Ankyrin repeat domain 12 (Ankrd12), Mus musculus

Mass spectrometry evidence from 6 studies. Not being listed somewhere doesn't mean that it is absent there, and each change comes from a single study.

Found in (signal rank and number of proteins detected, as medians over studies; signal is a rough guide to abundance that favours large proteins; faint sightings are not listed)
- Th17 cells: rank 3500 of 6000 (1 study)
- cortical neurons: rank 4700 of 8600 (1 study)

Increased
- Myc knockout vs control, in splenic follicular B cells from mice, sorted and activated in culture with anti-IgM and IL-4 for 24 h: 1.9× (n=3)
- IgE and IL-4 vs untreated, in cultured primary mouse mast cells: 1.8× (n=4)

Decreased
- IgE, IL-4 and IL-33 vs untreated, in cultured primary mouse mast cells: 1.8× (n=4)
- 4 weeks vs 1 week of age, in spleen of C57BL/6J mice: 1.8× (n=10)

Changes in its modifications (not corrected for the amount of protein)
- S1351 phosphorylation (G5E893): insulin (100 nM, 10 min) vs no insulin, in MPQ-treated cells, in mouse 3T3-L1 adipocytes differentiated in culture: 4.3× higher (n=4)
- S149 phosphorylation (G5E893): chronic insulin vs untreated, both insulin-stimulated, in mouse 3T3-L1 adipocytes differentiated in culture: 1.7× higher (n=4)